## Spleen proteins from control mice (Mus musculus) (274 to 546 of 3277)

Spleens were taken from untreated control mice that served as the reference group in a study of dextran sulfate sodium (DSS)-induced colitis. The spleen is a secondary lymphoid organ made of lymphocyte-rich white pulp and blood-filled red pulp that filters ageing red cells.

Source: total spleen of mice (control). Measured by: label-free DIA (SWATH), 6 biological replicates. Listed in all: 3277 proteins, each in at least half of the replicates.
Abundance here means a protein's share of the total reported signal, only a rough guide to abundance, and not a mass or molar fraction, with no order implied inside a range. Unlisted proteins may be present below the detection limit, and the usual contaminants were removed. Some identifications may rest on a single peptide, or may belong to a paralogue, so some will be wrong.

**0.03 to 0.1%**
  Abcb9 (ABC-type oligopeptide transporter ABCB9)
  Abracl (Costars family protein ABRACL)
  Acaa2 (3-ketoacyl-CoA thiolase, mitochondrial)
  Acadl (Long-chain specific acyl-CoA dehydrogenase, mitochondrial)
  Acat1 (Acetyl-CoA acetyltransferase, mitochondrial)
  Acsf2 (Medium-chain acyl-CoA ligase ACSF2, mitochondrial)
  Ak2 (Adenylate kinase 2, mitochondrial)
  Alyref (THO complex subunit 4)
  Anp32e (Acidic leucine-rich nuclear phosphoprotein 32 family member E)
  Anxa1 (Annexin A1)
  Anxa2 (Annexin A2)
  Anxa5 (Annexin A5)
  Aprt (Adenine phosphoribosyltransferase)
  Arf3/Arf1 (ADP-ribosylation factor 3)
  Arhgef1 (Rho guanine nucleotide exchange factor 1)
  Arl6ip5 (PRA1 family protein 3)
  Arpc1b (Actin-related protein 2/3 complex subunit 1B)
  Atic (Bifunctional purine biosynthesis protein ATIC)
  Atox1 (Copper transport protein ATOX1)
  Atp1b3 (Sodium/potassium-transporting ATPase subunit beta-3)
  Atp5me (ATP synthase F(0) complex subunit e, mitochondrial)
  Atp5mg (ATP synthase F(0) complex subunit g, mitochondrial)
  Atp5pb (ATP synthase peripheral stalk subunit b, mitochondrial)
  Atp5pd (ATP synthase peripheral stalk subunit d, mitochondrial)
  Atp5pf (ATP synthase peripheral stalk subunit F6, mitochondrial)
  B2m (Beta-2-microglobulin)
  Banf1 (Barrier-to-autointegration factor)
  Bin2 (Bridging integrator 2)
  Blvrb (Flavin reductase (NADPH))
  Camp (Cathelicidin antimicrobial peptide)
  Cand1 (Cullin-associated NEDD8-dissociated protein 1)
  Canx (Calnexin)
  Cct2 (T-complex protein 1 subunit beta)
  Cct3 (T-complex protein 1 subunit gamma)
  Cct4 (T-complex protein 1 subunit delta)
  Cct6a (T-complex protein 1 subunit zeta)
  Cct8 (T-complex protein 1 subunit theta)
  Cd68 (Macrosialin)
  Cd74 (H-2 class II histocompatibility antigen gamma chain)
  Clta (Clathrin light chain A)
  Cmpk1 (UMP-CMP kinase)
  Cnbp (CCHC-type zinc finger nucleic acid binding protein)
  Cnn2 (Calponin-2)
  Cox6c (Cytochrome c oxidase subunit 6C)
  Cox7a2 (Cytochrome c oxidase subunit 7A2, mitochondrial)
  Crip1 (Cysteine-rich protein 1)
  Cse1l (Exportin-2)
  Ctsb (Cathepsin B)
  Ctsc (Dipeptidyl peptidase 1)
  Ctss (Cathepsin S)
  Cyc1 (Cytochrome c1, heme protein, mitochondrial)
  Dcps (m7GpppX diphosphatase)
  Ddost (Dolichyl-diphosphooligosaccharide--protein glycosyltransferase 48 kDa subunit)
  Ddx21 (Nucleolar RNA helicase 2)
  Dek (Protein DEK)
  Dhx15 (ATP-dependent RNA helicase DHX15)
  Dhx9 (ATP-dependent RNA helicase A)
  Dkc1 (H/ACA ribonucleoprotein complex subunit DKC1)
  Dlat (Dihydrolipoyllysine-residue acetyltransferase component of pyruvate dehydrogenase complex, mitochondrial)
  Dld (Dihydrolipoyl dehydrogenase, mitochondrial)
  Ear1 (Eosinophil cationic protein 1)
  Ear2 (Eosinophil cationic protein 2)
  Echs1 (Enoyl-CoA hydratase, mitochondrial)
  Eci1 (Enoyl-CoA delta isomerase 1, mitochondrial)
  Eef1b (Elongation factor 1-beta)
  Eef1g (Elongation factor 1-gamma)
  Eif4a3 (Eukaryotic initiation factor 4A-III)
  Eif5a (Eukaryotic translation initiation factor 5A-1)
  Elavl1 (ELAV-like protein 1)
  Elmo1 (Engulfment and cell motility protein 1)
  Esd (S-formylglutathione hydrolase)
  Etfa (Electron transfer flavoprotein subunit alpha, mitochondrial)
  Etfb (Electron transfer flavoprotein subunit beta)
  Ewsr1 (RNA-binding protein EWS)
  Ezr (Ezrin)
  Fga (Fibrinogen alpha chain)
  Fgg (Fibrinogen gamma chain)
  Fh (Fumarate hydratase, mitochondrial)
  Fis1 (Mitochondrial fission 1 protein)
  Fkbp4 (Peptidyl-prolyl cis-trans isomerase FKBP4)
  Ftl1 (Ferritin light chain 1)
  Fubp1 (Far upstream element-binding protein 1)
  Fus (RNA-binding protein FUS)
  G6pdx (Glucose-6-phosphate 1-dehydrogenase X)
  Ganab (Neutral alpha-glucosidase AB)
  Gar1 (H/ACA ribonucleoprotein complex subunit 1)
  Gmfg (Glia maturation factor gamma)
  Gnb2 (Guanine nucleotide-binding protein G(I)/G(S)/G(T) subunit beta-2)
  Gpi (Glucose-6-phosphate isomerase)
  Grb2 (Growth factor receptor-bound protein 2)
  Gsn (Gelsolin)
  Gsr (Glutathione reductase, mitochondrial)
  Gstp1 (Glutathione S-transferase P 1)
  H2-DMa (Class II histocompatibility antigen, M alpha chain)
  H2-Eb1 (H-2 class II histocompatibility antigen, I-A beta chain)
  H2-K1 (H-2 class I histocompatibility antigen, K-B alpha chain)
  Hadh (Hydroxyacyl-coenzyme A dehydrogenase, mitochondrial)
  Hcls1 (Hematopoietic lineage cell-specific protein)
  Hdac1 (Histone deacetylase 1)
  Hexb (Beta-hexosaminidase subunit beta)
  Hint1 (Adenosine 5'-monophosphoramidase HINT1)
  Hm13 (Signal peptide peptidase)
  Hnrnpa0 (Heterogeneous nuclear ribonucleoprotein A0)
  Hnrnph1 (Heterogeneous nuclear ribonucleoprotein H)
  Hnrnph2 (Heterogeneous nuclear ribonucleoprotein H2)
  Hnrnpl (Heterogeneous nuclear ribonucleoprotein L)
  Hnrnpul2 (Heterogeneous nuclear ribonucleoprotein U-like protein 2)
  Hsd17b10 (3-hydroxyacyl-CoA dehydrogenase type-2)
  Hspa4 (Heat shock 70 kDa protein 4)
  Hyou1 (Hypoxia up-regulated protein 1)
  Idh2 (Isocitrate dehydrogenase [NADP], mitochondrial)
  Idh3a (Isocitrate dehydrogenase [NAD] subunit alpha, mitochondrial)
  Il16 (Pro-interleukin-16)
  Impa1 (Inositol monophosphatase 1)
  Iqgap1 (Ras GTPase-activating-like protein IQGAP1)
  Itgb2 (Integrin beta-2)
  Kbtbd3 (Kelch repeat and BTB domain-containing protein 3)
  Kctd12 (BTB/POZ domain-containing protein KCTD12)
  Khsrp (Far upstream element-binding protein 2)
  Lasp1 (LIM and SH3 domain protein 1)
  Limd2 (LIM domain-containing protein 2)
  Lmnb2 (Lamin-B2)
  Lrrc59 (Leucine-rich repeat-containing protein 59)
  Lsm3 (U6 snRNA-associated Sm-like protein LSm3)
  Lta4h (Leukotriene A-4 hydrolase)
  Lyn (Tyrosine-protein kinase Lyn)
  Matr3 (Matrin-3)
  Mpdu1 (Mannose-P-dolichol utilization defect 1 protein)
  Mthfd1l (Monofunctional C1-tetrahydrofolate synthase, mitochondrial)
  Mzb1 (Marginal zone B- and B1-cell-specific protein)
  Naca (Nascent polypeptide-associated complex subunit alpha, muscle-specific form)
  Ndufa13 (NADH dehydrogenase [ubiquinone] 1 alpha subcomplex subunit 13)
  Ndufs1 (NADH-ubiquinone oxidoreductase 75 kDa subunit, mitochondrial)
  Ndufs3 (NADH dehydrogenase [ubiquinone] iron-sulfur protein 3, mitochondrial)
  Ndufs8 (NADH dehydrogenase [ubiquinone] iron-sulfur protein 8, mitochondrial)
  Ndufv2 (NADH dehydrogenase [ubiquinone] flavoprotein 2, mitochondrial)
  Nhp2 (H/ACA ribonucleoprotein complex subunit 2)
  Nme1 (Nucleoside diphosphate kinase A)
  Nolc1 (Nucleolar and coiled-body phosphoprotein 1)
  Nop56 (Nucleolar protein 56)
  Nop58 (Nucleolar protein 58)
  Npc2 (NPC intracellular cholesterol transporter 2)
  Ogdh (2-oxoglutarate dehydrogenase complex component E1)
  Ostf1 (Osteoclast-stimulating factor 1)
  Pa2g4 (Proliferation-associated protein 2G4)
  Pabpc1 (Polyadenylate-binding protein 1)
  Pafah1b2 (Platelet-activating factor acetylhydrolase IB subunit alpha2)
  Pafah1b3 (Platelet-activating factor acetylhydrolase IB subunit alpha1)
  Parp1 (Poly [ADP-ribose] polymerase 1)
  Pdha1 (Pyruvate dehydrogenase E1 component subunit alpha, somatic form, mitochondrial)
  Pdhb (Pyruvate dehydrogenase E1 component subunit beta, mitochondrial)
  Pebp1 (Phosphatidylethanolamine-binding protein 1)
  Pf4 (Platelet factor 4)
  Pgd (6-phosphogluconate dehydrogenase, decarboxylating)
  Pgls (6-phosphogluconolactonase)
  Phgdh (D-3-phosphoglycerate dehydrogenase)
  Pld4 (5'-3' exonuclease PLD4)
  Pml (Protein PML)
  Ppp1ca (Serine/threonine-protein phosphatase PP1-alpha catalytic subunit)
  Ppp2ca (Serine/threonine-protein phosphatase 2A catalytic subunit alpha isoform)
  Ppp2r1a (Serine/threonine-protein phosphatase 2A 65 kDa regulatory subunit A alpha isoform)
  Prdx4 (Peroxiredoxin-4)
  Prpf19 (Pre-mRNA-processing factor 19)
  Prps1 (Ribose-phosphate pyrophosphokinase 1)
  Psma1 (Proteasome subunit alpha type-1)
  Psma2 (Proteasome subunit alpha type-2)
  Psma3 (Proteasome subunit alpha type-3)
  Psma4 (Proteasome subunit alpha type-4)
  Psma5 (Proteasome subunit alpha type-5)
  Psma6 (Proteasome subunit alpha type-6)
  Psma7 (Proteasome subunit alpha type-7)
  Psmb1 (Proteasome subunit beta type-1)
  Psmb10 (Proteasome subunit beta type-10)
  Psmb4 (Proteasome subunit beta type-4)
  Psmb9 (Proteasome subunit beta type-9)
  Psme2 (Proteasome activator complex subunit 2)
  Ptbp2 (Polypyrimidine tract-binding protein 2)
  Ptges3 (Prostaglandin E synthase 3)
  Ptma (Prothymosin alpha)
  Pyhin1 (Pyrin and HIN domain-containing protein 1)
  Rab10 (Ras-related protein Rab-10)
  Rab1a (Ras-related protein Rab-1A)
  Rab1b (Ras-related protein Rab-1B)
  Rab5c (Ras-related protein Rab-5C)
  Rac1 (Ras-related C3 botulinum toxin substrate 1)
  Raly (RNA-binding protein Raly)
  Rbm3 (RNA-binding protein 3)
  Rbm39 (RNA-binding protein 39)
  Rcc1 (Regulator of chromosome condensation)
  Rcc2 (Protein RCC2)
  Rpl10a (Large ribosomal subunit protein uL1)
  Rpl11 (Large ribosomal subunit protein uL5)
  Rpl12 (Large ribosomal subunit protein uL11)
  Rpl17 (Large ribosomal subunit protein uL22)
  Rpl18a (Large ribosomal subunit protein eL20)
  Rpl23 (Large ribosomal subunit protein uL14)
  Rpl24 (Large ribosomal subunit protein eL24)
  Rpl3 (Large ribosomal subunit protein uL3)
  Rpl32 (Large ribosomal subunit protein eL32)
  Rpl34 (Large ribosomal subunit protein eL34)
  Rpl35a (Large ribosomal subunit protein eL33)
  Rpl36 (Large ribosomal subunit protein eL36)
  Rpl5 (Large ribosomal subunit protein uL18)
  Rpl9 (Large ribosomal subunit protein uL6)
  Rplp0 (Large ribosomal subunit protein uL10)
  Rpn1 (Dolichyl-diphosphooligosaccharide--protein glycosyltransferase subunit 1)
  Rpn2 (Dolichyl-diphosphooligosaccharide--protein glycosyltransferase subunit 2)
  Rps11 (Small ribosomal subunit protein uS17)
  Rps17 (Small ribosomal subunit protein eS17)
  Rps20 (Small ribosomal subunit protein uS10)
  Rps21 (Small ribosomal subunit protein eS21)
  Rps23 (Small ribosomal subunit protein uS12)
  Rps24 (Small ribosomal subunit protein eS24)
  Rps5 (Small ribosomal subunit protein uS7)
  Ruvbl1 (RuvB-like 1)
  S100a4 (Protein S100-A4)
  S100a6 (Protein S100-A6)
  Sarnp (SAP domain-containing ribonucleoprotein)
  Sdha (Succinate dehydrogenase [ubiquinone] flavoprotein subunit, mitochondrial)
  Sdhb (Succinate dehydrogenase [ubiquinone] iron-sulfur subunit, mitochondrial)
  Sec11a (Signal peptidase complex catalytic subunit SEC11A)
  Septin11 (Septin-11)
  Septin9 (Septin-9)
  Sf1 (Splicing factor 1)
  Sf3b1 (Splicing factor 3B subunit 1)
  Sf3b3 (Splicing factor 3B subunit 3)
  Shmt2 (Serine hydroxymethyltransferase, mitochondrial)
  Slc25a11 (Mitochondrial 2-oxoglutarate/malate carrier protein)
  Slc25a12 (Electrogenic aspartate/glutamate antiporter SLC25A12, mitochondrial)
  Snrnp70 (U1 small nuclear ribonucleoprotein 70 kDa)
  Snrpd2 (Small nuclear ribonucleoprotein Sm D2)
  Snrpg (Small nuclear ribonucleoprotein G)
  Snx2 (Sorting nexin-2)
  Sod2 (Superoxide dismutase [Mn], mitochondrial)
  Spcs2 (Signal peptidase complex subunit 2)
  Spcs3 (Signal peptidase complex subunit 3)
  Sri (Sorcin)
  Ssb (Lupus La protein homolog)
  Ssr1 (Translocon-associated protein subunit alpha)
  Ssr4 (Translocon-associated protein subunit delta)
  St13 (Hsc70-interacting protein)
  Stat1 (Signal transducer and activator of transcription 1)
  Stip1 (Stress-induced-phosphoprotein 1)
  Stk4 (Serine/threonine-protein kinase 4)
  Syncrip (Heterogeneous nuclear ribonucleoprotein Q)
  Syngr2 (Synaptogyrin-2)
  Tardbp (TAR DNA-binding protein 43)
  Tcea1 (Transcription elongation factor A protein 1)
  Thbs1 (Thrombospondin-1)
  Thy1 (Thy-1 membrane glycoprotein)
  Tmsb4x (Thymosin beta-4)
  Tomm22 (Mitochondrial import receptor subunit TOM22 homolog)
  Top2b (DNA topoisomerase 2-beta)
  Tra2b (Transformer-2 protein homolog beta)
  Treml1 (Trem-like transcript 1 protein)
  Trim28 (Transcription intermediary factor 1-beta)
  Txndc5 (Thioredoxin domain-containing protein 5)
  U2af1 (Splicing factor U2AF 35 kDa subunit)
  Uba1 (Ubiquitin-like modifier-activating enzyme 1)
  Ube2d3 (Ubiquitin-conjugating enzyme E2 D3)
  Ube2i (SUMO-conjugating enzyme UBC9)
  Ube2l3 (Ubiquitin-conjugating enzyme E2 L3)
  Uqcrc2 (Cytochrome b-c1 complex subunit 2, mitochondrial)
  Uqcrfs1 (Cytochrome b-c1 complex subunit Rieske, mitochondrial)
  Uqcrh (Cytochrome b-c1 complex subunit 6, mitochondrial)
  Uqcrq (Cytochrome b-c1 complex subunit 8)
  Usp5 (Ubiquitin carboxyl-terminal hydrolase 5)
  Vars1 (Valine--tRNA ligase)
  Ywhab (14-3-3 protein beta/alpha)
  Ywhae (14-3-3 protein epsilon)
  Ywhag (14-3-3 protein gamma)
  Ywhah (14-3-3 protein eta)
  Ywhaq (14-3-3 protein theta)